**Cytochrome c1, heme protein, mitochondrial (CYC1) in Homo sapiens (entries 1 to 272 of 1088)**

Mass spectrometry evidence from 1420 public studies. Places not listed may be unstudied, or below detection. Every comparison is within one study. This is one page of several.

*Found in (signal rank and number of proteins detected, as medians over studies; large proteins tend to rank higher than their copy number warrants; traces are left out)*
• induced hepatocytes	#26 of 5900 (1 study)
• interventricular septum	#45 of 5400 (1 study)
• right ventricle myocardium	#40 of 2600 (1 study)
• left ventricle myocardium	#52 of 2700 (3 studies, 52 to 110)
• bile duct	#110 of 4600 (1 study)
• pelvis bone marrow	#130 of 5500 (1 study)
• left ventricle	#120 of 5000 (5 studies, 35 to 180)
• patient-derived tumoroids	#140 of 6600 (1 study)
• type 2 skeletal muscle fibers	#79 of 1900 (1 study)
• OV231 cells	#160 of 7200 (1 study)
• LGG275 astrocytoma cells	#140 of 5300 (1 study)
• right atrial appendage	#120 of 3900 (1 study)
• skeletal muscle fibers	#90 of 2200 (7 studies, 65 to 440)
• skin tumor	#170 of 6500 (1 study)
• type 1 skeletal muscle fibers	#91 of 1900 (1 study)
• CA1 region of hippocampus	#170 of 5300 (1 study)
• perirhinal cortex	#160 of 4900 (1 study)
• heart left ventricle	#130 of 3100 (5 studies, 100 to 230)
• vertebra bone marrow	#180 of 5400 (1 study)
• soleus muscle	#170 of 4700 (2 studies, 75 to 270)
• myocardium	#140 of 2800 (1 study)
• SEM cells	#240 of 8100 (1 study)
• entorhinal cortex	#190 of 4800 (1 study)
• prostate cancer organoids	#230 of 7100 (1 study)
• prostate tumor orthograft (Homo sapiens with Mus musculus)	#150 of 3000 (1 study)
• EBC-1 cells	#200 of 5000 (2 studies, 190 to 220)
• occipital artery	#190 of 4200 (1 study)
• skull bone marrow	#200 of 4300 (1 study)
• KM12SM cells	#250 of 6700 (1 study)
• left atrium	#220 of 5300 (1 study)
• heart	#150 of 2400 (6 studies, 53 to 730)
• limbal epithelial stem cells	#220 of 4100 (1 study)
• intestinal organoid monolayers (Homo sapiens with microbial community)	#270 of 6300 (1 study)
• temporal cortex	#240 of 4800 (2 studies, 210 to 270)
• brain parenchyma	#88 of 570 (1 study)
• muscle-tendon tissue	#210 of 3000 (1 study)
• right atrium	#280 of 5200 (2 studies, 200 to 360)
• colon goblet cells	#320 of 6800 (1 study)
• NUGC-4 cells	#190 of 2300 (1 study)
• HEK293T cells (Homo sapiens with Severe acute respiratory syndrome coronavirus 2)	#310 of 5200 (1 study)
• RH36 cells	#280 of 4300 (1 study)
• TT cells	#390 of 8100 (1 study)
• SU.86.86 cells	#390 of 7900 (1 study)
• acute myeloid leukemia cells	#290 of 4300 (1 study)
• colorectal cancer organoids	#300 of 4600 (4 studies, 210 to 2800)
• pancreatic ductal adenocarcinoma xenograft (Homo sapiens with Mus musculus)	#240 of 2800 (1 study)
• KM12C cells	#370 of 6800 (1 study)
• iPSC-derived endothelial cells	#370 of 6700 (1 study)
• hippocampal graft (Homo sapiens with Mus musculus)	#400 of 7600 (1 study)
• dentate gyrus	#320 of 4900 (1 study)
• transplanted colon organoids	#320 of 4700 (1 study)
• primary hepatocytes	#320 of 4900 (3 studies, 270 to 420)
• skeletal muscle	#210 of 2100 (17 studies, middle half 160 to 260)
• temporal artery	#300 of 4200 (1 study)
• HSC-6 cells	#270 of 3200 (1 study)
• pelvis	#350 of 5400 (1 study)
• occipital cortex	#300 of 3800 (1 study)
• Merkel cell carcinoma xenograft tumor (Homo sapiens with Mus musculus)	#510 of 11000 (1 study)
• medulloblastoma tumor	#460 of 8300 (1 study)
• parietal cortex	#310 of 3700 (1 study)
• PEO1 cells	#410 of 6300 (1 study)
• premotor cortex	#310 of 3700 (1 study)
• ACH-3P cells	#260 of 2600 (1 study)
• OV81.2 cells	#450 of 7200 (1 study)
• glioblastoma primary cells	#300 of 3200 (1 study)
• SW1463 cells	#510 of 8600 (1 study)
• kidney cortex	#370 of 4600 (2 studies, 360 to 390)
• LNCaP AI cells	#460 of 6700 (1 study)
• NCI-H660 cells	#540 of 9500 (1 study)
• MKN45 cells	#280 of 2400 (1 study)
• KYSE-270 cells	#510 of 8300 (1 study)
• HEK293A cells	#380 of 4400 (1 study)
• LP-1 cells	#520 of 8100 (1 study)
• jejunal enterocytes	#460 of 6200 (1 study)
• medulloblastoma	#510 of 7700 (2 studies, 440 to 590)
• UPMD2 cells	#330 of 3200 (1 study)
• cerebral cortex	#440 of 5500 (5 studies, 220 to 960)
• prostate cancer cells	#400 of 4500 (4 studies, 300 to 580)
• MOLM-13 cells	#410 of 4800 (4 studies, 200 to 580)
• HEL cells	#450 of 5500 (1 study)
• HUVEC-CS cells	#460 of 5900 (1 study)
• monocytes (Homo sapiens with Zika virus)	#320 of 2800 (1 study)
• DKFZ-BT66 cells	#470 of 5700 (1 study)
• diffuse intrinsic pontine glioma cells	#320 of 2600 (1 study)
• OMM2.3 cells	#360 of 3300 (1 study)
• kidney tubulointerstitium	#520 of 6800 (1 study)
• QH cells	#380 of 3500 (1 study)
• VM-Cub-1 cells	#310 of 2400 (1 study)
• left atrial appendage	#300 of 2200 (1 study)
• HCT-15 cells	#490 of 5900 (2 studies, 370 to 620)
• cardiac organoids	#470 of 5200 (2 studies, 370 to 570)
• SCC-25 cells	#370 of 3300 (1 study)
• hippocampus	#420 of 4100 (4 studies, 170 to 850)
• bladder cancer cell lines	#460 of 4900 (1 study)
• peripheral blood leukocytes	#420 of 4100 (1 study)
• stem cell-derived islets	#460 of 4700 (1 study)
• cardiac microtissue	#390 of 3300 (1 study)
• MV4-11 cells	#540 of 6300 (6 studies, 360 to 900)
• EGI-1 cells	#520 of 5800 (1 study)
• jejunal mucosa	#550 of 6400 (1 study)
• cultured adipocytes	#530 of 6000 (1 study)
• iPSC-derived cardiomyocytes	#530 of 6000 (7 studies, 280 to 1700)
• H1944 cells	#360 of 2700 (1 study)
• QBI-293 cells	#580 of 7000 (1 study)
• HCC1937 cells	#440 of 4100 (1 study)
• cerebellum	#430 of 3700 (5 studies, 260 to 700)
• UPMM2 cells	#380 of 3000 (1 study)
• BT12 cells	#340 of 2400 (1 study)
• AML cells	#540 of 6000 (3 studies, 480 to 700)
• colon organoids	#520 of 5400 (2 studies, 430 to 620)
• substantia nigra	#410 of 3200 (4 studies, 120 to 540)
• MEG-01 cells	#620 of 7300 (2 studies, 480 to 750)
• OVCAR-3 cells	#620 of 7300 (3 studies, 260 to 660)
• SaOS-2 cells	#530 of 5400 (2 studies, 440 to 620)
• chronic lymphocytic leukemia cells	#450 of 3800 (3 studies, 320 to 640)
• THP-1 cells (Homo sapiens with Semliki Forest virus)	#510 of 4900 (1 study)
• C-28/I2 cells	#450 of 3800 (1 study)
• PeTa cells	#450 of 3700 (1 study)
• skin organoid epidermis	#620 of 7100 (1 study)
• stem cell-derived cardiomyocyte aggregates	#470 of 4000 (1 study)
• KG-1 cells	#580 of 6000 (1 study)
• SKM-1 cells	#580 of 6000 (1 study)
• intestinal epithelial cell monolayers	#560 of 5500 (1 study)
• vertebra	#580 of 5700 (1 study)
• 2-cell embryo	#600 of 6100 (1 study)
• HEL92.1.7 cells	#590 of 5800 (1 study)
• CHLA-266 cells	#400 of 2700 (1 study)
• H4 neuroglioma cells	#460 of 3500 (1 study)
• LUHMES cells	#530 of 4700 (2 studies, 400 to 670)
• brainstem	#490 of 4000 (1 study)
• PC-3 cells	#600 of 5800 (10 studies, middle half 360 to 1000)
• UPMM3 cells	#450 of 3200 (1 study)
• THP-1 cells (Homo sapiens with Mycobacterium marinum)	#440 of 3100 (1 study)
• T24 cells	#640 of 6400 (2 studies, 450 to 820)
• BLM cells	#710 of 7700 (1 study)
• VCaP cells	#640 of 6300 (2 studies, 290 to 990)
• Panc-1 cells	#600 of 5600 (8 studies, middle half 390 to 890)
• endothelial colony forming cells	#740 of 8300 (1 study)
• sensorimotor cortex	#460 of 3200 (1 study)
• MUTZ-3 cells	#530 of 4200 (1 study)
• iPSC-derived microglia	#570 of 4800 (4 studies, 260 to 2500)
• brain capillary	#160 of 390 (1 study)
• HK-2 cells	#560 of 4600 (2 studies, 340 to 780)
• imBMEP-A cells	#490 of 3500 (1 study)
• enteroids	#660 of 6300 (1 study)
• UM-UC-3 cells	#540 of 4100 (2 studies, 450 to 620)
• colon	#550 of 4300 (8 studies, middle half 420 to 920)
• MFM223 and MDA-MB-231 cells	#700 of 6900 (1 study)
• lung adenocarcinoma cells	#710 of 7100 (2 studies, 220 to 1200)
• pericytes (Homo sapiens with Severe acute respiratory syndrome coronavirus 2)	#680 of 6500 (1 study)
• H460 cells	#580 of 4800 (2 studies, 430 to 730)
• H1299 cells	#720 of 7300 (3 studies, 500 to 1700)
• peripheral blood AML blasts	#630 of 5500 (1 study)
• HMC3 cells	#770 of 8100 (2 studies, 440 to 1100)
• brain	#590 of 4700 (5 studies, 150 to 1200)
• SIG-M5 cells	#660 of 5800 (1 study)
• colon mucosa	#530 of 3700 (4 studies, 220 to 590)
• LM3 cells	#630 of 5300 (1 study)
• pluripotent stem cells	#650 of 5600 (1 study)
• A549-ACE2 cells (Homo sapiens with Severe acute respiratory syndrome-related coronavirus)	#660 of 5700 (1 study)
• H4 cells	#620 of 5100 (1 study)
• neural stem cells	#800 of 8400 (2 studies, 650 to 960)
• white matter	#450 of 2600 (5 studies, 340 to 850)
• EOL-1 cells	#680 of 5900 (1 study)
• gastric cancer cell lines	#770 of 7500 (1 study)
• LNCaP cells	#620 of 5000 (8 studies, middle half 470 to 970)
• MDA-MB-415 cells	#560 of 4000 (1 study)
• HepaRG cells	#420 of 2200 (3 studies, 400 to 650)
• OCI-AML5 cells	#680 of 5900 (1 study)
• MKL-1 cells (Homo sapiens with Merkel cell polyomavirus)	#560 of 3900 (1 study)
• HSMM-C3 cells	#570 of 4100 (1 study)
• frontal cortex	#540 of 3700 (5 studies, 93 to 3100)
• macrophages	#540 of 3600 (2 studies, 340 to 740)
• ileum	#530 of 3500 (1 study)
• RT-112 cells	#460 of 2600 (1 study)
• temporal lobe	#560 of 3800 (1 study)
• CD4+ T cells	#800 of 7700 (3 studies, 320 to 1900)
• Kasumi-1 cells	#660 of 5200 (2 studies, 640 to 670)
• glioblastoma stem cells	#500 of 2900 (2 studies, 380 to 620)
• LN-18 cells	#440 of 2300 (1 study)
• RD cells	#820 of 7700 (2 studies, 410 to 1200)
• germinal vesicle oocytes	#730 of 6000 (1 study)
• pancreas	#630 of 4500 (5 studies, 360 to 890)
• middle temporal gyrus	#540 of 3200 (1 study)
• Huh7 xenograft tumor (Homo sapiens with Mus musculus)	#620 of 4400 (1 study)
• pheochromocytoma cells	#570 of 3600 (1 study)
• MCF10A cells	#640 of 4500 (10 studies, middle half 500 to 880)
• OCI-AML2 cells	#690 of 5200 (2 studies, 450 to 930)
• bone marrow	#590 of 3800 (2 studies, 360 to 830)
• kidney tubules	#670 of 5000 (1 study)
• THP-1 macrophages	#660 of 4800 (9 studies, middle half 450 to 890)
• pancreatic cancer cells	#760 of 6300 (3 studies, 650 to 770)
• liver	#660 of 4700 (21 studies, middle half 450 to 790)
• intestine	#470 of 2400 (2 studies, 100 to 840)
• terminal ileum	#380 of 1500 (1 study)
• A549 cells (Homo sapiens with Influenza A virus)	#820 of 7100 (4 studies, 690 to 870)
• ML-2 cells	#740 of 5800 (1 study)
• glioma stem cells	#820 of 7000 (3 studies, 230 to 1300)
• pericytes	#790 of 6500 (1 study)
• leukemic stem/progenitor cells	#870 of 7800 (1 study)
• HT-29 cells	#830 of 7100 (6 studies, 640 to 4700)
• DKFZ-BT40 cells	#740 of 5600 (1 study)
• peripheral blood leukemia cells	#740 of 5600 (3 studies, 720 to 800)
• adrenal gland	#780 of 6300 (3 studies, 320 to 1300)
• A431 cells	#770 of 6200 (4 studies, 300 to 1100)
• AML blasts	#750 of 5800 (2 studies, 730 to 770)
• tumor-associated macrophages	#680 of 4700 (2 studies, 470 to 880)
• iPSC-derived skeletal muscle cells	#340 of 1200 (1 study)
• Huh1 cells	#760 of 5900 (2 studies, 640 to 880)
• MIA PaCa-2 cells	#710 of 5100 (13 studies, middle half 560 to 1100)
• HEK293 Flp-In cells	#920 of 8400 (1 study)
• placenta barrier model	#840 of 7000 (1 study)
• 293T cells (Homo sapiens with Severe acute respiratory syndrome coronavirus 2)	#870 of 7600 (1 study)
• SU-DIPGXIII cells	#510 of 2600 (1 study)
• blastocyst	#770 of 5800 (1 study)
• monocyte-derived macrophages	#660 of 4300 (9 studies, middle half 560 to 790)
• stratum corneum	#600 of 3500 (1 study)
• iPSC-derived midbrain dopaminergic neurons	#840 of 6800 (2 studies, 710 to 960)
• pericytes (Homo sapiens with Human immunodeficiency virus 1 with Severe acute respiratory syndrome coronavirus 2)	#820 of 6500 (1 study)
• high-grade glioma	#600 of 3500 (2 studies, 260 to 940)
• colorectal tumor	#650 of 4000 (5 studies, 480 to 2900)
• lung microvascular endothelial cells	#690 of 4600 (1 study)
• ME-1 cells	#780 of 5800 (1 study)
• RS4;11 cells	#780 of 5800 (1 study)
• organotypic epidermis	#840 of 6700 (1 study)
• hTERT-BJ-5ta fibroblasts	#500 of 2300 (1 study)
• head and neck squamous cell carcinoma tumor	#990 of 9200 (1 study)
• SK-MEL-28 cells	#870 of 7000 (2 studies, 630 to 1100)
• microglia	#880 of 7200 (1 study)
• ovarian tumor	#890 of 7300 (3 studies, 360 to 920)
• Huh7 cells	#880 of 7200 (11 studies, middle half 450 to 1300)
• rectal cancer	#660 of 4000 (1 study)
• HepG2 cells	#820 of 6000 (20 studies, middle half 580 to 1200)
• lung endothelial cells	#970 of 8500 (1 study)
• OPM-2 cells	#950 of 8100 (1 study)
• 22Rv1 cells	#750 of 5100 (9 studies, middle half 340 to 840)
• kidney	#550 of 2700 (10 studies, middle half 470 to 680)
• OVCAR-8 cells	#820 of 6000 (3 studies, 390 to 1600)
• SiHa cells (Homo sapiens with Human papillomavirus type 16)	#670 of 3900 (1 study)
• patient-derived glioblastoma cells	#680 of 4100 (1 study)
• cardiac endothelial cells	#980 of 8400 (1 study)
• WaGa cells (Homo sapiens with Merkel cell polyomavirus)	#690 of 4200 (1 study)
• MM6 cells	#830 of 5900 (1 study)
• alveolar type 2 epithelial cells	#550 of 2600 (1 study)
• induced neurons	#830 of 5900 (5 studies, 570 to 4000)
• LS1034 cells	#960 of 7900 (1 study)
• jejunal enteroids	#890 of 6700 (1 study)
• liver metastasis	#910 of 7000 (1 study)
• iPSC-derived neurons	#890 of 6800 (6 studies, 470 to 1400)
• CuFi-5 cells	#660 of 3700 (1 study)
• SK-MEL-147 cells	#970 of 8000 (1 study)
• SF188 cells	#570 of 2800 (1 study)
• PLB-985 cells	#840 of 5900 (1 study)
• thoracic aorta	#900 of 6800 (1 study)
• kidney endothelial cells	#1000 of 8500 (1 study)
• iPSC-derived cardiac cells	#910 of 6800 (1 study)
• HCT116 cells	#800 of 5300 (33 studies, middle half 590 to 1000)
• KURAMOCHI cells	#780 of 5100 (1 study)
• bone marrow plasma cells	#770 of 4900 (2 studies, 62 to 1500)
• 92-1 cells	#600 of 2900 (1 study)
• 1411H cells	#510 of 2100 (1 study)
• Calu-3 cells	#960 of 7400 (2 studies, 540 to 1400)
• MelJuSo cells	#790 of 5000 (2 studies, 750 to 830)
• proximal colon	#440 of 1600 (1 study)
• liver endothelial cells	#1000 of 8400 (1 study)
• BT40 cells	#760 of 4600 (1 study)
• amniotic fluid cells	#580 of 2700 (1 study)
• exocrine pancreas	#860 of 5800 (2 studies, 810 to 900)
• CD8+ CAR-T cells	#900 of 6400 (1 study)
• breast tumor	#690 of 3700 (8 studies, middle half 580 to 970)
• distal colon	#450 of 1600 (1 study)
• anus	#580 of 2600 (1 study)